**Metabolites in gastrocnemius muscle of sedentary adult male F344 rats**

These samples are gastrocnemius muscle from six-month-old male Fischer 344 rats kept sedentary as controls for an eight-week progressive treadmill training program. Control rats sat on a non-moving treadmill for short daily sessions to match handling of the trained group. Powdered muscle was analysed by untargeted reversed-phase LC-MS in positive ion mode, which favours lipids and acylcarnitines.

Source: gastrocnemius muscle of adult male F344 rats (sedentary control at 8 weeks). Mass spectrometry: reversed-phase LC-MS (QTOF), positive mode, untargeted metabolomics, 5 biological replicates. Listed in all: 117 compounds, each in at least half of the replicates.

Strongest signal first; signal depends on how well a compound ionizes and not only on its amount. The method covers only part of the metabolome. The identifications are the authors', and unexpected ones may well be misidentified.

* LPC 16:0
* PC 34:1
* PC 36:2
* Creatine
* LPC 20:4
* PC 36:3
* LPC 18:2
* PC 40:6
* PC 38:6
* LPC 20:3
* PC 34:2
* PC 32:0
* LPC 18:1
* SM 36:1;O2
* PC 34:3
* PC 32:1
* DG 34:1
* CAR 2:0
* DG 36:3
* PC 36:4
* DG 34:2
* CAR 18:1
* Alanine
* PC 35:2
* CAR 16:0
* Carnitine
* PC 32:2
* PC 34:4
* CAR 18:0
* Nicotinamide
* SM 42:2;O2
* SM 34:2;O2
* Pantothenic acid
* CAR 18:2
* SM 36:2;O2
* PC 40:8
* LPC 17:0
* Cholesterol
* DG 18:1_18:1
* PC 30:0
* PC 28:0
* CAR 5:0;OH
* CAR 4:0;OH
* DG 32:0
* CAR 5:0
* PC 33:2
* CAR 14:0
* LPC 16:1
* CAR 4:0
* Spermine
* Phenylalanine
* MG 16:0
* Deoxyguanosine
* SM 42:1;O2
* SM 38:1;O2
* SM 40:1;O2
* Leucine or Isoleucine
* CAR 16:1
* Valine
* 5'-Methylthioadenosine
* LPE 18:0
* MG 18:1
* CAR 3:0
* Tryptophan
* Leucine
* LPC 15:0
* DG 32:1
* CAR 14:1
* Sphingosine
* Hypoxanthine
* LPC 14:0
* Pyroglutamic acid
* Inosine
* Proline
* CAR 6:0
* Pipecolic acid
* CAR 12:0
* LPE 18:2
* LPC 20:0
* Isoleucine
* 25-Hydroxycholesterol
* Oleamide
* Sphingosine 1-phosphate
* CAR 20:0
* Glycerophosphocholine
* CAR 8:0
* CAR 10:0
* CAR 14:2
* CAR 8:0;OH
* Citric acid
* CAR 16:2
* CAR 10:1
* Spermidine
* CAR 16:3
* Glutamine
* Sphinganine
* Uric acid
* Glycocholic acid
* CAR 12:1
* gamma-Glutamylleucine
* gamma-Glutamylisoleucine
* CAR 5:1
* CAR 10:0;OH
* Kynurenine
* Indole-3-propionic acid
* Biliverdin
* CAR 8:1
* N-Acetylneuraminic acid
* Ile-Val
* Guanosine
* Glucose
* 5-Hydroxytryptophan
* Lysine
* Glu-Phe
* CAR 11:0
* GMP
* Pro-Phe

Choline-containing phospholipids (PC and LPC species) and creatine rank highest, with free carnitine and many acylcarnitines of varying chain length also prominent, consistent with active mitochondrial fatty acid handling in skeletal muscle. Because ionization efficiency differs widely between compound classes, intensities compare poorly across classes. Some features, such as glycocholic acid, probably derive from blood in the tissue.